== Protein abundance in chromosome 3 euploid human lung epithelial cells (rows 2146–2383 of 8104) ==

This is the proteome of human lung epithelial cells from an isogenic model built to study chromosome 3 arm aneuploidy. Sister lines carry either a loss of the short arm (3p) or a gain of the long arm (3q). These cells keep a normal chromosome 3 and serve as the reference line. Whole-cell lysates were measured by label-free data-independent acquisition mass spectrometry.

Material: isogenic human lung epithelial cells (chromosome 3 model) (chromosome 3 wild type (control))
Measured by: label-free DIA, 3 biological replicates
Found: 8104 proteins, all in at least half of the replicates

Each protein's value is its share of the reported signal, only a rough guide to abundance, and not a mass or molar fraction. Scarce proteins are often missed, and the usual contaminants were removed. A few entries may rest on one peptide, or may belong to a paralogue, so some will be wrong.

ZPR1 [O75312] — 82 ppm
CCDC6 [Q16204] — 82 ppm
MLEC [Q14165] — 82 ppm
SEPTIN11 [Q9NVA2] — 82 ppm
WDR33 [Q9C0J8] — 82 ppm
HIBCH [Q6NVY1] — 82 ppm
ERG28 [Q9UKR5] — 82 ppm
DDX41 [Q9UJV9] — 82 ppm
RCL1 [Q9Y2P8] — 82 ppm
AGPS [O00116] — 82 ppm
HLTF [Q14527] — 82 ppm
SCCPDH [Q8NBX0] — 82 ppm
MRPL14 [Q6P1L8] — 82 ppm
MBOAT7 [Q96N66] — 82 ppm
POLR3B [Q9NW08] — 82 ppm
WDR12 [Q9GZL7] — 81 ppm
WASF2 [Q9Y6W5] — 81 ppm
DOHH [Q9BU89] — 81 ppm
RNASEH2A [O75792] — 81 ppm
SMG8 [Q8ND04] — 81 ppm
DFFA [O00273] — 81 ppm
IMP4 [Q96G21] — 81 ppm
RAC2 [P15153] — 81 ppm
LCLAT1 [Q6UWP7] — 81 ppm
FANCI [Q9NVI1] — 81 ppm
COPS5 [Q92905] — 81 ppm
MRPS18B [Q9Y676] — 81 ppm
ZNRD2 [O60232] — 81 ppm
ZNF598 [Q86UK7] — 81 ppm
IRF6 [O14896] — 81 ppm
CLPX [O76031] — 81 ppm
GSK3B [P49841] — 81 ppm
FAF1 [Q9UNN5] — 81 ppm
NUDT16L1 [Q9BRJ7] — 81 ppm
CUL3 [Q13618] — 81 ppm
SWAP70 [Q9UH65] — 81 ppm
TMEM97 [Q5BJF2] — 81 ppm
MPST [P25325] — 81 ppm
PSPC1 [Q8WXF1] — 81 ppm
STK26 [Q9P289] — 80 ppm
RUFY1 [Q96T51] — 80 ppm
YTHDF3 [Q7Z739] — 80 ppm
CZIB [Q9NWV4] — 80 ppm
PURB [Q96QR8] — 80 ppm
TNPO3 [Q9Y5L0] — 80 ppm
SCYL1 [Q96KG9] — 80 ppm
CPSF1 [Q10570] — 80 ppm
DCTN1 [Q14203] — 80 ppm
RBM17 [Q96I25] — 80 ppm
BPNT1 [O95861] — 80 ppm
SCAMP4 [Q969E2] — 80 ppm
SYNGR2 [O43760] — 80 ppm
PYCR2 [Q96C36] — 80 ppm
ACADVL [P49748] — 80 ppm
CFAP20 [Q9Y6A4] — 80 ppm
EIF2B3 [Q9NR50] — 80 ppm
TEX10 [Q9NXF1] — 80 ppm
PHAX [Q9H814] — 80 ppm
LAS1L [Q9Y4W2] — 80 ppm
PLGRKT [Q9HBL7] — 80 ppm
PLCG1 [P19174] — 80 ppm
MSH6 [P52701] — 80 ppm
PRKACA [P17612] — 80 ppm
NUBP1 [P53384] — 79 ppm
ATP6V1H [Q9UI12] — 79 ppm
DNAJC2 [Q99543] — 79 ppm
PDCD2L [Q9BRP1] — 79 ppm
ACOT1 [Q86TX2] — 79 ppm
CRK [P46108] — 79 ppm
HMGA2 [P52926] — 79 ppm
DNAJC3 [Q13217] — 79 ppm
GALK1 [P51570] — 79 ppm
MRPS24 [Q96EL2] — 79 ppm
DDX50 [Q9BQ39] — 79 ppm
RPS6KA3 [P51812] — 79 ppm
GET4 [Q7L5D6] — 79 ppm
WDR3 [Q9UNX4] — 79 ppm
GORASP2 [Q9H8Y8] — 79 ppm
TSNAX [Q99598] — 79 ppm
CHTOP [Q9Y3Y2] — 79 ppm
BROX [Q5VW32] — 79 ppm
NFS1 [Q9Y697] — 79 ppm
MTHFS [P49914] — 79 ppm
LRRC57 [Q8N9N7] — 78 ppm
RPP30 [P78346] — 78 ppm
ABCF3 [Q9NUQ8] — 78 ppm
COX7C [P15954] — 78 ppm
SMN1 [Q16637] — 78 ppm
MT-ND2 [P03891] — 78 ppm
DHX16 [O60231] — 78 ppm
MCCC2 [Q9HCC0] — 78 ppm
ESRP1 [Q6NXG1] — 78 ppm
SNX6 [Q9UNH7] — 78 ppm
SMARCD2 [Q92925] — 78 ppm
UBL5 [Q9BZL1] — 78 ppm
COX7B [P24311] — 78 ppm
SCRIB [Q14160] — 78 ppm
SCARB2 [Q14108] — 78 ppm
SRSF5 [Q13243] — 78 ppm
NDUFB1 [O75438] — 78 ppm
ITPR2 [Q14571] — 78 ppm
GAREM1 [Q9H706] — 78 ppm
CMC1 [Q7Z7K0] — 78 ppm
FLOT1 [O75955] — 78 ppm
RAB22A [Q9UL26] — 78 ppm
CTBP2 [P56545] — 78 ppm
NUDT2 [P50583] — 78 ppm
OVCA2 [Q8WZ82] — 78 ppm
HCLS1 [P14317] — 77 ppm
PAK1 [Q13153] — 77 ppm
HAGH [Q16775] — 77 ppm
ECHDC1 [Q9NTX5] — 77 ppm
TUBGCP2 [Q9BSJ2] — 77 ppm
SCRN1 [Q12765] — 77 ppm
ERLIN1 [O75477] — 77 ppm
PURA [Q00577] — 77 ppm
TJP1 [Q07157] — 77 ppm
UTP20 [O75691] — 77 ppm
MRPL3 [P09001] — 77 ppm
MEPCE [Q7L2J0] — 77 ppm
MESD [Q14696] — 77 ppm
ALCAM [Q13740] — 77 ppm
EXOSC1 [Q9Y3B2] — 77 ppm
PKHD1 [P08F94] — 77 ppm
SNTB2 [Q13425] — 77 ppm
GOPC [Q9HD26] — 77 ppm
COG3 [Q96JB2] — 77 ppm
TMED7 [Q9Y3B3] — 76 ppm
FUNDC2 [Q9BWH2] — 76 ppm
PPP1CC [P36873] — 76 ppm
SEC16A [O15027] — 76 ppm
MRPL4 [Q9BYD3] — 76 ppm
TRAPPC3 [O43617] — 76 ppm
LANCL2 [Q9NS86] — 76 ppm
FLOT2 [Q14254] — 76 ppm
SLC43A2 [Q8N370] — 76 ppm
RRP7A [Q9Y3A4] — 76 ppm
ECPAS [Q5VYK3] — 76 ppm
CMTR1 [Q8N1G2] — 76 ppm
CSNK1D [P48730] — 76 ppm
DTD1 [Q8TEA8] — 76 ppm
NCAPH [Q15003] — 76 ppm
PRKRA [O75569] — 76 ppm
RAD21 [O60216] — 76 ppm
KIAA1671 [Q9BY89] — 76 ppm
STAMBP [O95630] — 76 ppm
GNL2 [Q13823] — 76 ppm
TRIP12 [Q14669] — 76 ppm
PSMB8 [P28062] — 76 ppm
SLC35A4 [L0R6Q1] — 76 ppm
NUP35 [Q8NFH5] — 76 ppm
CHMP4A [Q9BY43] — 76 ppm
ACO1 [P21399] — 76 ppm
PFKFB2 [O60825] — 76 ppm
CUL5 [Q93034] — 76 ppm
RAB35 [Q15286] — 75 ppm
DDX39A [O00148] — 75 ppm
UBAP2 [Q5T6F2] — 75 ppm
EPHA2 [P29317] — 75 ppm
TJP2 [Q9UDY2] — 75 ppm
LARP4 [Q71RC2] — 75 ppm
RHOG [P84095] — 75 ppm
NELFB [Q8WX92] — 75 ppm
TIAL1 [Q01085] — 75 ppm
PMM2 [O15305] — 75 ppm
SIK3 [Q9Y2K2] — 75 ppm
NDUFS1 [P28331] — 75 ppm
EPS15L1 [Q9UBC2] — 75 ppm
GPAA1 [O43292] — 75 ppm
KPNA1 [P52294] — 75 ppm
PTK7 [Q13308] — 75 ppm
SARS2 [Q9NP81] — 75 ppm
CHAMP1 [Q96JM3] — 74 ppm
GATD3 [P0DPI2] — 74 ppm
ACSL1 [P33121] — 74 ppm
NEURL4 [Q96JN8] — 74 ppm
COX8A [P10176] — 74 ppm
FAM83D [Q9H4H8] — 74 ppm
MARCKSL1 [P49006] — 74 ppm
HDDC2 [Q7Z4H3] — 74 ppm
THG1L [Q9NWX6] — 74 ppm
METAP2 [P50579] — 74 ppm
ZFPL1 [O95159] — 74 ppm
MAP7D1 [Q3KQU3] — 74 ppm
ZNF622 [Q969S3] — 74 ppm
AP3M1 [Q9Y2T2] — 74 ppm
SLC33A1 [O00400] — 74 ppm
AGPAT5 [Q9NUQ2] — 74 ppm
LSM1 [O15116] — 74 ppm
TRMT6 [Q9UJA5] — 74 ppm
TM9SF2 [Q99805] — 74 ppm
TATDN1 [Q6P1N9] — 74 ppm
RBM19 [Q9Y4C8] — 74 ppm
SLC25A17 [O43808] — 74 ppm
SVIP [Q8NHG7] — 74 ppm
FTH1 [P02794] — 74 ppm
SDHC [Q99643] — 74 ppm
TST [Q16762] — 74 ppm
UGDH [O60701] — 74 ppm
DMAP1 [Q9NPF5] — 73 ppm
GEMIN4 [P57678] — 73 ppm
UQCC2 [Q9BRT2] — 73 ppm
GOLPH3 [Q9H4A6] — 73 ppm
TBL3 [Q12788] — 73 ppm
UBXN4 [Q92575] — 73 ppm
AASDHPPT [Q9NRN7] — 73 ppm
GNA13 [Q14344] — 73 ppm
AAMP [Q13685] — 73 ppm
UAP1 [Q16222] — 73 ppm
COPS6 [Q7L5N1] — 73 ppm
NUP214 [P35658] — 73 ppm
MRPS31 [Q92665] — 73 ppm
ANXA8 [P13928] — 73 ppm
CHP1 [Q99653] — 73 ppm
WDR26 [Q9H7D7] — 73 ppm
CEPT1 [Q9Y6K0] — 73 ppm
ERAL1 [O75616] — 73 ppm
VPS25 [Q9BRG1] — 73 ppm
NCBP2 [P52298] — 73 ppm
TACO1 [Q9BSH4] — 73 ppm
THOC1 [Q96FV9] — 73 ppm
LARS2 [Q15031] — 72 ppm
SOX15 [O60248] — 72 ppm
HK2 [P52789] — 72 ppm
CPD [O75976] — 72 ppm
ABHD14B [Q96IU4] — 72 ppm
ELAVL2 [Q12926] — 72 ppm
PMVK [Q15126] — 72 ppm
MFF [Q9GZY8] — 72 ppm
PRMT3 [O60678] — 72 ppm
ARPP19 [P56211] — 72 ppm
ATP6V1C1 [P21283] — 72 ppm
SCAMP1 [O15126] — 72 ppm
CWF19L1 [Q69YN2] — 72 ppm
PEA15 [Q15121] — 72 ppm
NDUFA8 [P51970] — 72 ppm
FAM210B [Q96KR6] — 72 ppm
TELO2 [Q9Y4R8] — 72 ppm